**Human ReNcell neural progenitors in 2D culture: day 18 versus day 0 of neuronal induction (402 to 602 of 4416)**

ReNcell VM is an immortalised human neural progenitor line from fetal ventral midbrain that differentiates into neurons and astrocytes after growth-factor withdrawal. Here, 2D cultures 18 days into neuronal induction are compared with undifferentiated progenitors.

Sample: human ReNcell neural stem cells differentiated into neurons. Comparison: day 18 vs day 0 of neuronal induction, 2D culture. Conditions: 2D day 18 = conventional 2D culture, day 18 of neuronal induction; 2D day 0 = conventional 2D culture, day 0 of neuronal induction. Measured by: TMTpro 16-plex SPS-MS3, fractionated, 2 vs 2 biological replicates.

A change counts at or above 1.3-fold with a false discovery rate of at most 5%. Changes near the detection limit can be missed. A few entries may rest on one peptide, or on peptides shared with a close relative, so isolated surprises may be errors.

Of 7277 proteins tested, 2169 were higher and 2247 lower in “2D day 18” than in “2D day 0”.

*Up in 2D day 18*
Gene name,Protein,Fold,Replicates agreeing,q
SFXN5,Sideroflexin-5,3.8-fold,2/2,0.0008
CTSB,Cathepsin B,3.8-fold,2/2,0.0008
NPC2,NPC intracellular cholesterol transporter 2,3.8-fold,2/2,0.0008
ENTPD1,Ectonucleoside triphosphate diphosphohydrolase 1,3.8-fold,2/2,0.002
SLC15A2,Solute carrier family 15 member 2,3.8-fold,2/2,0.002
ACAA1,"3-ketoacyl-CoA thiolase, peroxisomal",3.8-fold,2/2,0.0007
EPHX1,Epoxide hydrolase 1,3.8-fold,2/2,0.001
S1PR1,Sphingosine 1-phosphate receptor 1,3.8-fold,2/2,0.002
ALDH2,"Aldehyde dehydrogenase, mitochondrial",3.8-fold,2/2,0.0008
PEA15,Astrocytic phosphoprotein PEA-15,3.8-fold,2/2,0.0009
LAP3,Cytosol aminopeptidase,3.8-fold,2/2,0.0009
RAB30,Ras-related protein Rab-30,3.8-fold,2/2,0.001
C2orf72,Uncharacterized protein C2orf72,3.8-fold,2/2,0.0008
COL26A1,Collagen alpha-1(XXVI) chain,3.8-fold,2/2,0.02
SLC44A2,Choline transporter-like protein 2,3.8-fold,2/2,0.002
ABCA1,Phospholipid-transporting ATPase ABCA1,3.8-fold,2/2,0.001
FAM117A,Protein FAM117A,3.8-fold,2/2,0.001
TMCC3,Transmembrane and coiled-coil domain protein 3,3.7-fold,2/2,0.0008
DGLUCY,"D-glutamate cyclase, mitochondrial",3.7-fold,2/2,0.0008
TUBB4A,Tubulin beta-4A chain,3.7-fold,2/2,0.001
DNAJB5,DnaJ homolog subfamily B member 5,3.7-fold,2/2,0.0007
NID1,Nidogen-1,3.7-fold,2/2,0.004
SEPTIN4,Septin-4,3.7-fold,2/2,0.0006
CNTFR,Ciliary neurotrophic factor receptor subunit alpha,3.7-fold,2/2,0.0009
NLRX1,NLR family member X1,3.7-fold,2/2,0.0008
ARHGEF10L,Rho guanine nucleotide exchange factor 10-like protein,3.7-fold,2/2,0.0008
ARMH4,Armadillo-like helical domain-containing protein 4,3.7-fold,2/2,0.002
ABLIM1,Actin-binding LIM protein 1,3.7-fold,2/2,0.0008
TMEM120A,Transmembrane protein 120A,3.7-fold,2/2,0.0008
HLA-B,"HLA class I histocompatibility antigen, B alpha chain",3.7-fold,2/2,0.0008
DCLK2,Serine/threonine-protein kinase DCLK2,3.7-fold,2/2,0.0008
PBXIP1,Pre-B-cell leukemia transcription factor-interacting protein 1,3.7-fold,2/2,0.0009
WNT5A,Protein Wnt-5a,3.7-fold,2/2,0.003
IDS,Iduronate 2-sulfatase,3.6-fold,2/2,0.0008
METRN,Meteorin,3.6-fold,2/2,0.002
HSPB8,Heat shock protein beta-8,3.6-fold,2/2,0.0007
SGSH,N-sulphoglucosamine sulphohydrolase,3.6-fold,2/2,0.0008
ALDOC,Fructose-bisphosphate aldolase C,3.6-fold,2/2,0.001
GRIA1,Glutamate receptor 1,3.6-fold,2/2,0.0008
SH3BGRL,Adapter SH3BGRL,3.6-fold,2/2,0.0009
ALAD,Delta-aminolevulinic acid dehydratase,3.6-fold,2/2,0.002
RIDA,2-iminobutanoate/2-iminopropanoate deaminase,3.6-fold,2/2,0.0006
DPP7,Dipeptidyl peptidase 2,3.6-fold,2/2,0.001
CCDC80,Coiled-coil domain-containing protein 80,3.6-fold,2/2,0.003
GLUD1,"Glutamate dehydrogenase 1, mitochondrial",3.6-fold,2/2,0.0009
ITPKB,Inositol-trisphosphate 3-kinase B,3.6-fold,2/2,0.0007
ADGRB2,Adhesion G protein-coupled receptor B2,3.6-fold,2/2,0.0008
MAP1B,Microtubule-associated protein 1B,3.6-fold,2/2,0.0007
LHFPL3,LHFPL tetraspan subfamily member 3 protein,3.6-fold,2/2,0.001
PLXNA4,Plexin-A4,3.6-fold,2/2,0.002
LMCD1,LIM and cysteine-rich domains protein 1,3.6-fold,2/2,0.0006
SPATA20,Spermatogenesis-associated protein 20,3.5-fold,2/2,0.0007
CRELD1,Protein disulfide isomerase CRELD1,3.5-fold,2/2,0.001
MTMR11,Myotubularin-related protein 11,3.5-fold,2/2,0.002
CACFD1,Calcium channel flower homolog,3.5-fold,2/2,0.002
LAMP2,Lysosome-associated membrane glycoprotein 2,3.5-fold,2/2,0.0008
C4A,Complement C4-A,3.5-fold,2/2,0.002
MAN1C1,"Mannosyl-oligosaccharide 1,2-alpha-mannosidase IC",3.5-fold,2/2,0.0008
KCTD16,BTB/POZ domain-containing protein KCTD16,3.5-fold,2/2,0.0008
PLA2G6,85/88 kDa calcium-independent phospholipase A2,3.5-fold,2/2,0.0009
CERS4,Ceramide synthase 4,3.5-fold,2/2,0.001
LRRC4B,Leucine-rich repeat-containing protein 4B,3.5-fold,2/2,0.001
PRR36,Proline-rich protein 36,3.5-fold,2/2,0.001
CRABP1,Cellular retinoic acid-binding protein 1,3.5-fold,2/2,0.005
RAP2A,Ras-related protein Rap-2a,3.5-fold,2/2,0.0008
NEK11,Serine/threonine-protein kinase Nek11,3.5-fold,2/2,0.001
GSTM3,Glutathione S-transferase Mu 3,3.4-fold,2/2,0.001
SLIT1,Slit homolog 1 protein,3.4-fold,2/2,0.001
UBA7,Ubiquitin-like modifier-activating enzyme 7,3.4-fold,2/2,0.0007
ACOT13,Acyl-coenzyme A thioesterase 13,3.4-fold,2/2,0.0008
GGT1,Glutathione hydrolase 1 proenzyme,3.4-fold,2/2,0.002
LYRM9,LYR motif-containing protein 9,3.4-fold,2/2,0.006
LEFTY2,Left-right determination factor 2,3.4-fold,2/2,0.001
RFTN1,Raftlin,3.4-fold,2/2,0.001
OPHN1,Oligophrenin-1,3.4-fold,2/2,0.001
ID4,DNA-binding protein inhibitor ID-4,3.4-fold,2/2,0.002
CHL1,Neural cell adhesion molecule L1-like protein,3.4-fold,2/2,0.0009
SAT2,Thialysine N-epsilon-acetyltransferase,3.4-fold,2/2,0.001
GAA,Lysosomal alpha-glucosidase,3.4-fold,2/2,0.002
NIPSNAP3A,Protein NipSnap homolog 3A,3.4-fold,2/2,0.001
ATG9B,Autophagy-related protein 9B,3.4-fold,2/2,0.005
HS3ST2,Heparan sulfate glucosamine 3-O-sulfotransferase 2,3.4-fold,2/2,0.01
ADD3,Gamma-adducin,3.4-fold,2/2,0.001
DNASE2,Deoxyribonuclease-2-alpha,3.4-fold,2/2,0.001
STK32C,Serine/threonine-protein kinase 32C,3.4-fold,2/2,0.0007
TMEM205,Transmembrane protein 205,3.3-fold,2/2,0.002
MEGF9,Multiple epidermal growth factor-like domains protein 9,3.3-fold,2/2,0.0007
SYBU,Syntabulin,3.3-fold,2/2,0.001
DTHD1,Death domain-containing protein 1,3.3-fold,2/2,0.008
MAP2,Microtubule-associated protein 2,3.3-fold,2/2,0.0008
KIF1A,Kinesin-like protein KIF1A,3.3-fold,2/2,0.0007
RRAGD,Ras-related GTP-binding protein D,3.3-fold,2/2,0.002
PRKG1,cGMP-dependent protein kinase 1,3.3-fold,2/2,0.002
CHST6,Carbohydrate sulfotransferase 6,3.3-fold,2/2,0.004
SORL1,Sortilin-related receptor,3.3-fold,2/2,0.001
TAOK3,Serine/threonine-protein kinase TAO3,3.3-fold,2/2,0.001
CAB39L,Calcium-binding protein 39-like,3.3-fold,2/2,0.0008
MRAS,Ras-related protein M-Ras,3.3-fold,2/2,0.003
GLB1L,Beta-galactosidase-1-like protein,3.3-fold,2/2,0.001
CPQ,Carboxypeptidase Q,3.3-fold,2/2,0.002

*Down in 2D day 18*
Gene name,Protein,Fold,Replicates agreeing,q
MCMBP,Mini-chromosome maintenance complex-binding protein,2.9-fold,2/2,0.0008
FAM32A,Protein FAM32A,2.9-fold,2/2,0.002
NUFIP1,FMR1-interacting protein NUFIP1,2.9-fold,2/2,0.0008
HAT1,Histone acetyltransferase type B catalytic subunit,2.9-fold,2/2,0.0008
NOC4L,Nucleolar complex protein 4 homolog,2.9-fold,2/2,0.0007
WDR43,WD repeat-containing protein 43,2.9-fold,2/2,0.003
EIF4EBP1,Eukaryotic translation initiation factor 4E-binding protein 1,2.9-fold,2/2,0.003
PLS1,Plastin-1,2.9-fold,2/2,0.0007
CMSS1,Protein CMSS1,2.8-fold,2/2,0.0007
MRFAP1,MORF4 family-associated protein 1,2.8-fold,2/2,0.001
DAZAP2,DAZ-associated protein 2,2.8-fold,2/2,0.05
RB1,Retinoblastoma-associated protein,2.8-fold,2/2,0.0007
TCF4,Transcription factor 4,2.8-fold,2/2,0.0009
RFC5,Replication factor C subunit 5,2.8-fold,2/2,0.0009
PBK,Lymphokine-activated killer T-cell-originated protein kinase,2.8-fold,2/2,0.0007
OBI1,ORC ubiquitin ligase 1,2.8-fold,2/2,0.002
POLE4,DNA polymerase epsilon subunit 4,2.8-fold,2/2,0.0007
ZWILCH,Protein zwilch homolog,2.8-fold,2/2,0.003
ESF1,ESF1 homolog,2.8-fold,2/2,0.0007
CENPO,Centromere protein O,2.8-fold,2/2,0.001
NSRP1,Nuclear speckle splicing regulatory protein 1,2.8-fold,2/2,0.006
UTP14A,U3 small nucleolar RNA-associated protein 14 homolog A,2.8-fold,2/2,0.0007
ZNF700,Zinc finger protein 700,2.8-fold,2/2,0.001
WDR74,WD repeat-containing protein 74,2.8-fold,2/2,0.0007
DDX21,Nucleolar RNA helicase 2,2.8-fold,2/2,0.0008
RNASEH2A,Ribonuclease H2 subunit A,2.8-fold,2/2,0.0008
PUS7,Pseudouridylate synthase 7 homolog,2.8-fold,2/2,0.0007
RNASEH2C,Ribonuclease H2 subunit C,2.8-fold,2/2,0.007
MAP3K4,Mitogen-activated protein kinase kinase kinase 4,2.8-fold,2/2,0.0007
EXOSC8,Exosome complex component RRP43,2.8-fold,2/2,0.001
ACSL4,Long-chain-fatty-acid--CoA ligase 4,2.8-fold,2/2,0.0008
ING5,Inhibitor of growth protein 5,2.8-fold,2/2,0.0008
EXOSC10,Exosome complex component 10,2.7-fold,2/2,0.0007
NOP14,Nucleolar protein 14,2.7-fold,2/2,0.0008
MRPL52,Large ribosomal subunit protein mL52,2.7-fold,2/2,0.03
TRIR,Telomerase RNA component interacting RNase,2.7-fold,2/2,0.0008
ZCCHC8,Zinc finger CCHC domain-containing protein 8,2.7-fold,2/2,0.0009
SBNO1,Protein strawberry notch homolog 1,2.7-fold,2/2,0.0007
VRK1,Serine/threonine-protein kinase VRK1,2.7-fold,2/2,0.001
ZNF281,Zinc finger protein 281,2.7-fold,2/2,0.001
ALAS1,"5-aminolevulinate synthase, non-specific, mitochondrial",2.7-fold,2/2,0.002
CWC25,Pre-mRNA-splicing factor CWC25 homolog,2.7-fold,2/2,0.001
RRP1B,Ribosomal RNA processing protein 1 homolog B,2.7-fold,2/2,0.0007
SYNGR2,Synaptogyrin-2,2.7-fold,2/2,0.001
P4HA2,Prolyl 4-hydroxylase subunit alpha-2,2.7-fold,2/2,0.002
POLR1G,DNA-directed RNA polymerase I subunit RPA34,2.7-fold,2/2,0.0008
ALDH3A1,"Aldehyde dehydrogenase, dimeric NADP-preferring",2.7-fold,2/2,0.0007
EEF2K,Eukaryotic elongation factor 2 kinase,2.7-fold,2/2,0.003
SEMA7A,Semaphorin-7A,2.7-fold,2/2,0.001
BOP1,Ribosome biogenesis protein BOP1,2.7-fold,2/2,0.0008
SKA2,Spindle and kinetochore-associated protein 2,2.7-fold,2/2,0.0008
HOMER2,Homer protein homolog 2,2.7-fold,2/2,0.001
P3H3,Prolyl 3-hydroxylase 3,2.7-fold,2/2,0.002
RCC2,Protein RCC2,2.7-fold,2/2,0.006
YTHDF2,YTH domain-containing family protein 2,2.7-fold,2/2,0.004
DDX18,ATP-dependent RNA helicase DDX18,2.7-fold,2/2,0.0008
DHPS,Deoxyhypusine synthase,2.7-fold,2/2,0.002
ALKBH2,DNA oxidative demethylase ALKBH2,2.7-fold,2/2,0.0008
LDLR,Low-density lipoprotein receptor,2.7-fold,2/2,0.001
CHTF18,Chromosome transmission fidelity protein 18 homolog,2.7-fold,2/2,0.001
SUZ12,Polycomb protein SUZ12,2.7-fold,2/2,0.0009
KNTC1,Kinetochore-associated protein 1,2.7-fold,2/2,0.002
CCNK,Cyclin-K,2.7-fold,2/2,0.0008
TMPO,"Lamina-associated polypeptide 2, isoform alpha",2.6-fold,2/2,0.001
RAPGEF6,Rap guanine nucleotide exchange factor 6,2.6-fold,2/2,0.003
EED,Polycomb protein EED,2.6-fold,2/2,0.001
PMS1,PMS1 protein homolog 1,2.6-fold,2/2,0.0008
DHX34,Probable ATP-dependent RNA helicase DHX34,2.6-fold,2/2,0.001
BUD23,18S rRNA (guanine-N(7))-methyltransferase,2.6-fold,2/2,0.0008
RBIS,Ribosomal biogenesis factor,2.6-fold,2/2,0.001
DNTTIP2,Deoxynucleotidyltransferase terminal-interacting protein 2,2.6-fold,2/2,0.0009
H1-3,Histone H1.3,2.6-fold,2/2,0.003
RFC3,Replication factor C subunit 3,2.6-fold,2/2,0.0008
C11orf98,Uncharacterized protein C11orf98,2.6-fold,2/2,0.0007
DAZAP1,DAZ-associated protein 1,2.6-fold,2/2,0.0008
CENPF,Centromere protein F,2.6-fold,2/2,0.0009
NCBP3,Nuclear cap-binding protein subunit 3,2.6-fold,2/2,0.001
ELL,RNA polymerase II elongation factor ELL,2.6-fold,2/2,0.006
UBE2E1,Ubiquitin-conjugating enzyme E2 E1,2.6-fold,2/2,0.001
TGFB1,Transforming growth factor beta-1 proprotein,2.6-fold,2/2,0.0008
UTP25,U3 small nucleolar RNA-associated protein 25 homolog,2.6-fold,2/2,0.001
CD46,Membrane cofactor protein,2.6-fold,2/2,0.003
SDC1,Syndecan-1,2.6-fold,2/2,0.005
SNW1,SNW domain-containing protein 1,2.6-fold,2/2,0.0007
NOSIP,Nitric oxide synthase-interacting protein,2.6-fold,2/2,0.001
BTF3,Transcription factor BTF3,2.6-fold,2/2,0.0009
GMPS,GMP synthase [glutamine-hydrolyzing],2.6-fold,2/2,0.001
RAB34,Ras-related protein Rab-34,2.6-fold,2/2,0.0009
CBX3,Chromobox protein homolog 3,2.6-fold,2/2,0.0008
SYF2,Pre-mRNA-splicing factor SYF2,2.6-fold,2/2,0.001
GDF15,Growth/differentiation factor 15,2.6-fold,2/2,0.003
AKAP8,A-kinase anchor protein 8,2.6-fold,2/2,0.004
PBX2,Pre-B-cell leukemia transcription factor 2,2.6-fold,2/2,0.0008
ITPR3,"Inositol 1,4,5-trisphosphate-gated calcium channel ITPR3",2.6-fold,2/2,0.003
PSME4,Proteasome activator complex subunit 4,2.6-fold,2/2,0.0008
MTCL1,Microtubule cross-linking factor 1,2.6-fold,2/2,0.0008
PLRG1,Pleiotropic regulator 1,2.6-fold,2/2,0.001
ABT1,Activator of basal transcription 1,2.6-fold,2/2,0.0008
HNRNPAB,Heterogeneous nuclear ribonucleoprotein A/B,2.6-fold,2/2,0.0009
MSH6,DNA mismatch repair protein Msh6,2.6-fold,2/2,0.0008
EXOSC4,Exosome complex component RRP41,2.6-fold,2/2,0.001